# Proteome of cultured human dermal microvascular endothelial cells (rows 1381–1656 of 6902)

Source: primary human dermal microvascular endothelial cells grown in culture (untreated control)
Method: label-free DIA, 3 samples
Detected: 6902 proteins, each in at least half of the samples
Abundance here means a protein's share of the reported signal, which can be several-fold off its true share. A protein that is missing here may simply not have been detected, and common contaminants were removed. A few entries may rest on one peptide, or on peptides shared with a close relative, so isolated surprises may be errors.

| rank | gene name | accession | name | abundance (ppm) |
| --- | --- | --- | --- | --- |
| 1381 | RAB18 | Q9NP72 | Ras-related protein Rab-18 | 110 |
| 1382 | JUP | P14923 | Junction plakoglobin | 110 |
| 1383 | UBE2Z | Q9H832 | Ubiquitin-conjugating enzyme E2 Z | 110 |
| 1384 | H1-10 | Q92522 | Histone H1.10 | 110 |
| 1385 | LIG1 | P18858 | DNA ligase 1 | 110 |
| 1386 | M6PR | P20645 | Cation-dependent mannose-6-phosphate receptor | 110 |
| 1387 | MRPL41 | Q8IXM3 | Large ribosomal subunit protein mL41 | 110 |
| 1388 | MANF | P55145 | Mesencephalic astrocyte-derived neurotrophic factor | 110 |
| 1389 | RRP1B | Q14684 | Ribosomal RNA processing protein 1 homolog B | 110 |
| 1390 | ATP6V1E1 | P36543 | V-type proton ATPase subunit E 1 | 110 |
| 1391 | PIK3C2A | O00443 | Phosphatidylinositol 4-phosphate 3-kinase C2 domain-containing subunit alpha | 110 |
| 1392 | CHMP1A | Q9HD42 | Charged multivesicular body protein 1a | 110 |
| 1393 | TFG | Q92734 | Protein TFG | 110 |
| 1394 | DNAJB11 | Q9UBS4 | DnaJ homolog subfamily B member 11 | 110 |
| 1395 | NAE1 | Q13564 | NEDD8-activating enzyme E1 regulatory subunit | 110 |
| 1396 | HDLBP | Q00341 | Vigilin | 110 |
| 1397 | UBE2D3 | P61077 | Ubiquitin-conjugating enzyme E2 D3 | 110 |
| 1398 | MTOR | P42345 | Serine/threonine-protein kinase mTOR | 110 |
| 1399 | PRPF4 | O43172 | U4/U6 small nuclear ribonucleoprotein Prp4 | 110 |
| 1400 | CBX1 | P83916 | Chromobox protein homolog 1 | 110 |
| 1401 | RAB5A | P20339 | Ras-related protein Rab-5A | 110 |
| 1402 | RANBP3 | Q9H6Z4 | Ran-binding protein 3 | 110 |
| 1403 | RABGAP1 | Q9Y3P9 | Rab GTPase-activating protein 1 | 110 |
| 1404 | CCDC124 | Q96CT7 | Coiled-coil domain-containing protein 124 | 110 |
| 1405 | AKR7A2 | O43488 | Aflatoxin B1 aldehyde reductase member 2 | 110 |
| 1406 | SRPRA | P08240 | Signal recognition particle receptor subunit alpha | 100 |
| 1407 | NLN | Q9BYT8 | Neurolysin, mitochondrial | 100 |
| 1408 | ABHD14B | Q96IU4 | Putative protein-lysine deacylase ABHD14B | 100 |
| 1409 | ATP5MK | Q96IX5 | ATP synthase F(0) complex subunit k, mitochondrial | 100 |
| 1410 | CTNNBL1 | Q8WYA6 | Beta-catenin-like protein 1 | 100 |
| 1411 | ATP2A2 | P16615 | Sarcoplasmic/endoplasmic reticulum calcium ATPase 2 | 100 |
| 1412 | FAM83D | Q9H4H8 | Protein FAM83D | 100 |
| 1413 | ALDH4A1 | P30038 | Delta-1-pyrroline-5-carboxylate dehydrogenase, mitochondrial | 100 |
| 1414 | LGALS3 | P17931 | Galectin-3 | 100 |
| 1415 | EXOSC10 | Q01780 | Exosome complex component 10 | 100 |
| 1416 | EIF2A | Q9BY44 | Eukaryotic translation initiation factor 2A | 100 |
| 1417 | RAB11B | Q15907 | Ras-related protein Rab-11B | 100 |
| 1418 | UQCRB | P14927 | Cytochrome b-c1 complex subunit 7 | 100 |
| 1419 | GTF2F2 | P13984 | General transcription factor IIF subunit 2 | 100 |
| 1420 | IRGQ | Q8WZA9 | Immunity-related GTPase family Q protein | 100 |
| 1421 | MTHFD2 | P13995 | Bifunctional methylenetetrahydrofolate dehydrogenase/cyclohydrolase, mitochondrial | 100 |
| 1422 | SLC25A11 | Q02978 | Mitochondrial 2-oxoglutarate/malate carrier protein | 100 |
| 1423 | SNRPC | P09234 | U1 small nuclear ribonucleoprotein C | 100 |
| 1424 | MRPL15 | Q9P015 | Large ribosomal subunit protein uL15m | 100 |
| 1425 | SRP54 | P61011 | Signal recognition particle subunit SRP54 | 100 |
| 1426 | SUMF2 | Q8NBJ7 | Inactive C-alpha-formylglycine-generating enzyme 2 | 100 |
| 1427 | CHP1 | Q99653 | Calcineurin B homologous protein 1 | 100 |
| 1428 | LONP1 | P36776 | Lon protease homolog, mitochondrial | 100 |
| 1429 | ADRM1 | Q16186 | Proteasomal ubiquitin receptor ADRM1 | 100 |
| 1430 | RRBP1 | Q9P2E9 | Ribosome-binding protein 1 | 100 |
| 1431 | GPD2 | P43304 | Glycerol-3-phosphate dehydrogenase, mitochondrial | 100 |
| 1432 | COPE | O14579 | Coatomer subunit epsilon | 100 |
| 1433 | POLR1C | O15160 | DNA-directed RNA polymerases I and III subunit RPAC1 | 100 |
| 1434 | AP1S3 | Q96PC3 | AP-1 complex subunit sigma-3 | 100 |
| 1435 | GNG10 | P50151 | Guanine nucleotide-binding protein G(I)/G(S)/G(O) subunit gamma-10 | 100 |
| 1436 | YLPM1 | P49750 | YLP motif-containing protein 1 | 100 |
| 1437 | PDXK | O00764 | Pyridoxal kinase | 100 |
| 1438 | ITPK1 | Q13572 | Inositol-tetrakisphosphate 1-kinase | 100 |
| 1439 | MICAL1 | Q8TDZ2 | [F-actin]-monooxygenase MICAL1 | 100 |
| 1440 | PPP1CB | P62140 | Serine/threonine-protein phosphatase PP1-beta catalytic subunit | 100 |
| 1441 | BRK1 | Q8WUW1 | Protein BRICK1 | 100 |
| 1442 | OGDH | Q02218 | 2-oxoglutarate dehydrogenase complex component E1 | 100 |
| 1443 | STARD9 | Q9P2P6 | StAR-related lipid transfer protein 9 | 100 |
| 1444 | NUP214 | P35658 | Nuclear pore complex protein Nup214 | 100 |
| 1445 | STK26 | Q9P289 | Serine/threonine-protein kinase 26 | 100 |
| 1446 | PPM1G | O15355 | Protein phosphatase 1G | 100 |
| 1447 | MRPL13 | Q9BYD1 | Large ribosomal subunit protein uL13m | 100 |
| 1448 | COPZ1 | P61923 | Coatomer subunit zeta-1 | 100 |
| 1449 | BRAT1 | Q6PJG6 | Integrator complex assembly factor BRAT1 | 100 |
| 1450 | ACSS2 | Q9NR19 | Acetyl-coenzyme A synthetase, cytoplasmic | 100 |
| 1451 | SF3B6 | Q9Y3B4 | Splicing factor 3B subunit 6 | 100 |
| 1452 | SNAP23 | O00161 | Synaptosomal-associated protein 23 | 100 |
| 1453 | HADHA | P40939 | Trifunctional enzyme subunit alpha, mitochondrial | 100 |
| 1454 | SAFB2 | Q14151 | Scaffold attachment factor B2 | 100 |
| 1455 | ADH5 | P11766 | Alcohol dehydrogenase class-3 | 100 |
| 1456 | COX7A2 | P14406 | Cytochrome c oxidase subunit 7A2, mitochondrial | 100 |
| 1457 | TWF2 | Q6IBS0 | Twinfilin-2 | 100 |
| 1458 | QTRT1 | Q9BXR0 | Queuine tRNA-ribosyltransferase catalytic subunit 1 | 100 |
| 1459 | UQCR10 | Q9UDW1 | Cytochrome b-c1 complex subunit 9 | 100 |
| 1460 | NIT2 | Q9NQR4 | Omega-amidase NIT2 | 100 |
| 1461 | ITGB7 | P26010 | Integrin beta-7 | 100 |
| 1462 | MRPL43 | Q8N983 | Large ribosomal subunit protein mL43 | 100 |
| 1463 | EHD4 | Q9H223 | EH domain-containing protein 4 | 100 |
| 1464 | ACTA2 | P62736 | Actin, aortic smooth muscle | 100 |
| 1465 | IRF2BPL | Q9H1B7 | Probable E3 ubiquitin-protein ligase IRF2BPL | 100 |
| 1466 | SMU1 | Q2TAY7 | WD40 repeat-containing protein SMU1 | 100 |
| 1467 | CMBL | Q96DG6 | Carboxymethylenebutenolidase homolog | 100 |
| 1468 | PPIF | P30405 | Peptidyl-prolyl cis-trans isomerase F, mitochondrial | 100 |
| 1469 | RPE | Q96AT9 | Ribulose-phosphate 3-epimerase | 100 |
| 1470 | PXN | P49023 | Paxillin | 100 |
| 1471 | UGGT1 | Q9NYU2 | UDP-glucose:glycoprotein glucosyltransferase 1 | 99 |
| 1472 | TJP1 | Q07157 | Tight junction protein 1 | 99 |
| 1473 | GRPEL1 | Q9HAV7 | GrpE protein homolog 1, mitochondrial | 99 |
| 1474 | VPS29 | Q9UBQ0 | Vacuolar protein sorting-associated protein 29 | 99 |
| 1475 | CDC34 | P49427 | Ubiquitin-conjugating enzyme E2 R1 | 99 |
| 1476 | GFM1 | Q96RP9 | Elongation factor G, mitochondrial | 99 |
| 1477 | ANP32E | Q9BTT0 | Acidic leucine-rich nuclear phosphoprotein 32 family member E | 99 |
| 1478 | CUL1 | Q13616 | Cullin-1 | 99 |
| 1479 | GFPT1 | Q06210 | Glutamine--fructose-6-phosphate aminotransferase [isomerizing] 1 | 99 |
| 1480 | CHTOP | Q9Y3Y2 | Chromatin target of PRMT1 protein | 98 |
| 1481 | ELAC2 | Q9BQ52 | Zinc phosphodiesterase ELAC protein 2 | 98 |
| 1482 | ZBTB11 | O95625 | Zinc finger and BTB domain-containing protein 11 | 98 |
| 1483 | RBM17 | Q96I25 | Splicing factor 45 | 98 |
| 1484 | CAV1 | Q03135 | Caveolin-1 | 98 |
| 1485 | FAF2 | Q96CS3 | FAS-associated factor 2 | 98 |
| 1486 | YAP1 | P46937 | Transcriptional coactivator YAP1 | 98 |
| 1487 | PARP4 | Q9UKK3 | Protein mono-ADP-ribosyltransferase PARP4 | 98 |
| 1488 | NUDCD1 | Q96RS6 | NudC domain-containing protein 1 | 98 |
| 1489 | RRS1 | Q15050 | Ribosome biogenesis regulatory protein homolog | 98 |
| 1490 | AGK | Q53H12 | Acylglycerol kinase, mitochondrial | 98 |
| 1491 | DYNC1LI2 | O43237 | Cytoplasmic dynein 1 light intermediate chain 2 | 97 |
| 1492 | WNK1 | Q9H4A3 | Serine/threonine-protein kinase WNK1 | 97 |
| 1493 | XPNPEP1 | Q9NQW7 | Xaa-Pro aminopeptidase 1 | 97 |
| 1494 | USP7 | Q93009 | Ubiquitin carboxyl-terminal hydrolase 7 | 97 |
| 1495 | ATP6V1C1 | P21283 | V-type proton ATPase subunit C 1 | 97 |
| 1496 | SNRNP40 | Q96DI7 | U5 small nuclear ribonucleoprotein 40 kDa protein | 97 |
| 1497 | SCFD1 | Q8WVM8 | Sec1 family domain-containing protein 1 | 97 |
| 1498 | PTPN11 | Q06124 | Tyrosine-protein phosphatase non-receptor type 11 | 97 |
| 1499 | PDLIM2 | Q96JY6 | PDZ and LIM domain protein 2 | 97 |
| 1500 | OGA | O60502 | Protein O-GlcNAcase | 97 |
| 1501 | NPLOC4 | Q8TAT6 | Nuclear protein localization protein 4 homolog | 96 |
| 1502 | UCK2 | Q9BZX2 | Uridine-cytidine kinase 2 | 96 |
| 1503 | SRP72 | O76094 | Signal recognition particle subunit SRP72 | 96 |
| 1504 | IPO9 | Q96P70 | Importin-9 | 96 |
| 1505 | DNMT1 | P26358 | DNA (cytosine-5)-methyltransferase 1 | 96 |
| 1506 | MARCKS | P29966 | Myristoylated alanine-rich C-kinase substrate | 96 |
| 1507 | AP2S1 | P53680 | AP-2 complex subunit sigma | 96 |
| 1508 | MAPK3 | P27361 | Mitogen-activated protein kinase 3 | 96 |
| 1509 | NIPSNAP1 | Q9BPW8 | Protein NipSnap homolog 1 | 96 |
| 1510 | PRDX2 | P32119 | Peroxiredoxin-2 | 95 |
| 1511 | PPP1R12A | O14974 | Protein phosphatase 1 regulatory subunit 12A | 95 |
| 1512 | ACTR1B | P42025 | Beta-centractin | 95 |
| 1513 | DHRS7 | Q9Y394 | Dehydrogenase/reductase SDR family member 7 | 95 |
| 1514 | AAAS | Q9NRG9 | Aladin | 95 |
| 1515 | BCL2L1 | Q07817 | Bcl-2-like protein 1 | 95 |
| 1516 | ACYP1 | P07311 | Acylphosphatase-1 | 95 |
| 1517 | ACO1 | P21399 | Cytoplasmic aconitate hydratase | 95 |
| 1518 | PRKAR1A | P10644 | cAMP-dependent protein kinase type I-alpha regulatory subunit | 95 |
| 1519 | CDC123 | O75794 | Translation initiation factor eIF2 assembly protein | 95 |
| 1520 | UBFD1 | O14562 | Ubiquitin domain-containing protein UBFD1 | 95 |
| 1521 | SMARCA1 | P28370 | SWI/SNF-related matrix-associated actin-dependent regulator of chromatin subfamily A member 1 | 95 |
| 1522 | NCLN | Q969V3 | BOS complex subunit NCLN | 95 |
| 1523 | RABL6 | Q3YEC7 | Rab-like protein 6 | 94 |
| 1524 | COX6B1 | P14854 | Cytochrome c oxidase subunit 6B1 | 94 |
| 1525 | RGS10 | O43665 | Regulator of G-protein signaling 10 | 94 |
| 1526 | MPDZ | O75970 | Multiple PDZ domain protein | 94 |
| 1527 | LYPLA2 | O95372 | Acyl-protein thioesterase 2 | 94 |
| 1528 | RAB35 | Q15286 | Ras-related protein Rab-35 | 94 |
| 1529 | DLG1 | Q12959 | Disks large homolog 1 | 94 |
| 1530 | SGTA | O43765 | Small glutamine-rich tetratricopeptide repeat-containing protein alpha | 94 |
| 1531 | NDUFV1 | P49821 | NADH dehydrogenase [ubiquinone] flavoprotein 1, mitochondrial | 94 |
| 1532 | CRTAP | O75718 | Cartilage-associated protein | 94 |
| 1533 | ARFGAP2 | Q8N6H7 | ADP-ribosylation factor GTPase-activating protein 2 | 94 |
| 1534 | GAR1 | Q9NY12 | H/ACA ribonucleoprotein complex subunit 1 | 93 |
| 1535 | NHP2 | Q9NX24 | H/ACA ribonucleoprotein complex subunit 2 | 93 |
| 1536 | NAPRT | Q6XQN6 | Nicotinate phosphoribosyltransferase | 93 |
| 1537 | PYCR1 | P32322 | Pyrroline-5-carboxylate reductase 1, mitochondrial | 93 |
| 1538 | LRBA | P50851 | Lipopolysaccharide-responsive and beige-like anchor protein | 93 |
| 1539 | L1CAM | P32004 | Neural cell adhesion molecule L1 | 93 |
| 1540 | UBAP2 | Q5T6F2 | Ubiquitin-associated protein 2 | 93 |
| 1541 | PRPSAP1 | Q14558 | Phosphoribosyl pyrophosphate synthase-associated protein 1 | 93 |
| 1542 | MRPS28 | Q9Y2Q9 | Small ribosomal subunit protein bS1m | 93 |
| 1543 | NEU1 | Q99519 | Sialidase-1 | 93 |
| 1544 | RPL7L1 | Q6DKI1 | Ribosomal protein uL30-like | 93 |
| 1545 | ADAR | P55265 | Double-stranded RNA-specific adenosine deaminase | 93 |
| 1546 | OGFOD1 | Q8N543 | Prolyl 3-hydroxylase OGFOD1 | 93 |
| 1547 | TNPO3 | Q9Y5L0 | Transportin-3 | 93 |
| 1548 | GMPPB | Q9Y5P6 | Mannose-1-phosphate guanylyltransferase catalytic subunit beta | 92 |
| 1549 | ENO2 | P09104 | Gamma-enolase | 92 |
| 1550 | GNA13 | Q14344 | Guanine nucleotide-binding protein subunit alpha-13 | 92 |
| 1551 | SEC31A | O94979 | Protein transport protein Sec31A | 92 |
| 1552 | RHOG | P84095 | Rho-related GTP-binding protein RhoG | 92 |
| 1553 | RPS27 | P42677 | Small ribosomal subunit protein eS27 | 92 |
| 1554 | NUP35 | Q8NFH5 | Nucleoporin NUP35 | 92 |
| 1555 | CDK11A | Q9UQ88 | Cyclin-dependent kinase 11A | 92 |
| 1556 | RUNDC1 | Q96C34 | RUN domain-containing protein 1 | 92 |
| 1557 | SLC25A4 | P12235 | ADP/ATP translocase 1 | 92 |
| 1558 | ABCB10 | Q9NRK6 | ATP-binding cassette sub-family B member 10, mitochondrial | 92 |
| 1559 | ACACA | Q13085 | Acetyl-CoA carboxylase 1 | 92 |
| 1560 | DNAJC2 | Q99543 | DnaJ homolog subfamily C member 2 | 92 |
| 1561 | CCDC22 | O60826 | Coiled-coil domain-containing protein 22 | 92 |
| 1562 | FKBP8 | Q14318 | Peptidyl-prolyl cis-trans isomerase FKBP8 | 92 |
| 1563 | MSH6 | P52701 | DNA mismatch repair protein Msh6 | 92 |
| 1564 | NENF | Q9UMX5 | Neudesin | 92 |
| 1565 | THOP1 | P52888 | Thimet oligopeptidase | 92 |
| 1566 | BAIAP2 | Q9UQB8 | BAR/IMD domain-containing adapter protein 2 | 91 |
| 1567 | EPHX1 | P07099 | Epoxide hydrolase 1 | 91 |
| 1568 | SAMM50 | Q9Y512 | Sorting and assembly machinery component 50 homolog | 91 |
| 1569 | CASP8 | Q14790 | Caspase-8 | 91 |
| 1570 | USP9X | Q93008 | Ubiquitin carboxyl-terminal hydrolase 9X | 91 |
| 1571 | NOC3L | Q8WTT2 | Nucleolar complex protein 3 homolog | 91 |
| 1572 | SLK | Q9H2G2 | STE20-like serine/threonine-protein kinase | 91 |
| 1573 | GSN | P06396 | Gelsolin | 91 |
| 1574 | MRPS7 | Q9Y2R9 | Small ribosomal subunit protein uS7m | 91 |
| 1575 | CALD1 | Q05682 | Caldesmon | 91 |
| 1576 | HGH1 | Q9BTY7 | Protein HGH1 homolog | 91 |
| 1577 | ATP6V0A1 | Q93050 | V-type proton ATPase 116 kDa subunit a 1 | 91 |
| 1578 | RAP1GDS1 | P52306 | Rap1 GTPase-GDP dissociation stimulator 1 | 91 |
| 1579 | SURF4 | O15260 | Surfeit locus protein 4 | 91 |
| 1580 | GSR | P00390 | Glutathione reductase, mitochondrial | 91 |
| 1581 | AFDN | P55196 | Afadin | 91 |
| 1582 | POFUT1 | Q9H488 | GDP-fucose protein O-fucosyltransferase 1 | 91 |
| 1583 | NEDD4L | Q96PU5 | E3 ubiquitin-protein ligase NEDD4-like | 91 |
| 1584 | PFN2 | P35080 | Profilin-2 | 91 |
| 1585 | NOMO3 | P69849 | BOS complex subunit NOMO3 | 91 |
| 1586 | ELP3 | Q9H9T3 | Elongator complex protein 3 | 91 |
| 1587 | TEX10 | Q9NXF1 | Testis-expressed protein 10 | 91 |
| 1588 | LETM1 | O95202 | Mitochondrial proton/calcium exchanger protein | 90 |
| 1589 | SH3PXD2B | A1X283 | SH3 and PX domain-containing protein 2B | 90 |
| 1590 | PDE12 | Q6L8Q7 | 2',5'-phosphodiesterase 12 | 90 |
| 1591 | PDCD11 | Q14690 | Protein RRP5 homolog | 90 |
| 1592 | TASOR | Q9UK61 | Protein TASOR | 90 |
| 1593 | GTF2A2 | P52657 | Transcription initiation factor IIA subunit 2 | 90 |
| 1594 | VPS25 | Q9BRG1 | Vacuolar protein-sorting-associated protein 25 | 90 |
| 1595 | RBM12 | Q9NTZ6 | RNA-binding protein 12 | 90 |
| 1596 | NT5C2 | P49902 | Cytosolic purine 5'-nucleotidase | 90 |
| 1597 | PLCB3 | Q01970 | 1-phosphatidylinositol 4,5-bisphosphate phosphodiesterase beta-3 | 90 |
| 1598 | DDX42 | Q86XP3 | ATP-dependent RNA helicase DDX42 | 90 |
| 1599 | TPP1 | O14773 | Tripeptidyl-peptidase 1 | 89 |
| 1600 | SPCS3 | P61009 | Signal peptidase complex subunit 3 | 89 |
| 1601 | MRPL14 | Q6P1L8 | Large ribosomal subunit protein uL14m | 89 |
| 1602 | PRKAA1 | Q13131 | 5'-AMP-activated protein kinase catalytic subunit alpha-1 | 89 |
| 1603 | VAMP3 | Q15836 | Vesicle-associated membrane protein 3 | 89 |
| 1604 | MAVS | Q7Z434 | Mitochondrial antiviral-signaling protein | 89 |
| 1605 | PSMD12 | O00232 | 26S proteasome non-ATPase regulatory subunit 12 | 89 |
| 1606 | ECHDC1 | Q9NTX5 | Ethylmalonyl-CoA decarboxylase | 89 |
| 1607 | IQGAP3 | Q86VI3 | Ras GTPase-activating-like protein IQGAP3 | 89 |
| 1608 | CD2BP2 | O95400 | CD2 antigen cytoplasmic tail-binding protein 2 | 89 |
| 1609 | ERMP1 | Q7Z2K6 | Endoplasmic reticulum metallopeptidase 1 | 89 |
| 1610 | RPP38 | P78345 | Ribonuclease P protein subunit p38 | 89 |
| 1611 | ABCD3 | P28288 | ATP-binding cassette sub-family D member 3 | 89 |
| 1612 | UBE3C | Q15386 | Ubiquitin-protein ligase E3C | 88 |
| 1613 | PRPS1 | P60891 | Ribose-phosphate pyrophosphokinase 1 | 88 |
| 1614 | DNAJB1 | P25685 | DnaJ homolog subfamily B member 1 | 88 |
| 1615 | BCAR3 | O75815 | Breast cancer anti-estrogen resistance protein 3 | 88 |
| 1616 | MRPS9 | P82933 | Small ribosomal subunit protein uS9m | 88 |
| 1617 | GTPBP4 | Q9BZE4 | GTP-binding protein 4 | 88 |
| 1618 | DHX38 | Q92620 | Pre-mRNA-splicing factor ATP-dependent RNA helicase PRP16 | 88 |
| 1619 | FAM3C | Q92520 | Protein FAM3C | 88 |
| 1620 | TUBA4A | P68366 | Tubulin alpha-4A chain | 88 |
| 1621 | HECTD1 | Q9ULT8 | E3 ubiquitin-protein ligase HECTD1 | 88 |
| 1622 | EIF3H | O15372 | Eukaryotic translation initiation factor 3 subunit H | 88 |
| 1623 | SRBD1 | Q8N5C6 | S1 RNA-binding domain-containing protein 1 | 88 |
| 1624 | TECR | Q9NZ01 | Very-long-chain enoyl-CoA reductase | 88 |
| 1625 | BRIX1 | Q8TDN6 | Ribosome biogenesis protein BRX1 homolog | 88 |
| 1626 | RBM28 | Q9NW13 | RNA-binding protein 28 | 88 |
| 1627 | THOC2 | Q8NI27 | THO complex subunit 2 | 87 |
| 1628 | SART1 | O43290 | U4/U6.U5 tri-snRNP-associated protein 1 | 87 |
| 1629 | TRIP10 | Q15642 | Cdc42-interacting protein 4 | 87 |
| 1630 | GOLGA3 | Q08378 | Golgin subfamily A member 3 | 87 |
| 1631 | GRWD1 | Q9BQ67 | Glutamate-rich WD repeat-containing protein 1 | 87 |
| 1632 | DFFA | O00273 | DNA fragmentation factor subunit alpha | 87 |
| 1633 | TRMT10C | Q7L0Y3 | tRNA methyltransferase 10 homolog C | 87 |
| 1634 | PMVK | Q15126 | Phosphomevalonate kinase | 87 |
| 1635 | ATP6AP2 | O75787 | Renin receptor | 87 |
| 1636 | ARAP1 | Q96P48 | Arf-GAP with Rho-GAP domain, ANK repeat and PH domain-containing protein 1 | 87 |
| 1637 | ARL8A | Q96BM9 | ADP-ribosylation factor-like protein 8A | 87 |
| 1638 | SARNP | P82979 | SAP domain-containing ribonucleoprotein | 86 |
| 1639 | PFDN4 | Q9NQP4 | Prefoldin subunit 4 | 86 |
| 1640 | MAP7D1 | Q3KQU3 | MAP7 domain-containing protein 1 | 86 |
| 1641 | GMFB | P60983 | Glia maturation factor beta | 86 |
| 1642 | SEC23A | Q15436 | Protein transport protein Sec23A | 86 |
| 1643 | RRM2 | P31350 | Ribonucleoside-diphosphate reductase subunit M2 | 86 |
| 1644 | AFG3L2 | Q9Y4W6 | Mitochondrial inner membrane m-AAA protease component AFG3L2 | 86 |
| 1645 | NDUFA4 | O00483 | Cytochrome c oxidase subunit NDUFA4 | 86 |
| 1646 | CSNK2A2 | P19784 | Casein kinase II subunit alpha' | 86 |
| 1647 | SUCLG1 | P53597 | Succinate--CoA ligase [ADP/GDP-forming] subunit alpha, mitochondrial | 86 |
| 1648 | CLDN1 | O95832 | Claudin-1 | 86 |
| 1649 | TRRAP | Q9Y4A5 | Transformation/transcription domain-associated protein | 86 |
| 1650 | FXR2 | P51116 | RNA-binding protein FXR2 | 86 |
| 1651 | PRPF38B | Q5VTL8 | Pre-mRNA-splicing factor 38B | 86 |
| 1652 | PRKCA | P17252 | Protein kinase C alpha type | 86 |
| 1653 | CLPTM1L | Q96KA5 | Lipid scramblase CLPTM1L | 85 |
| 1654 | TTPAL | Q9BTX7 | Alpha-tocopherol transfer protein-like | 85 |
| 1655 | CARHSP1 | Q9Y2V2 | Calcium-regulated heat-stable protein 1 | 85 |
| 1656 | CELF1 | Q92879 | CUGBP Elav-like family member 1 | 85 |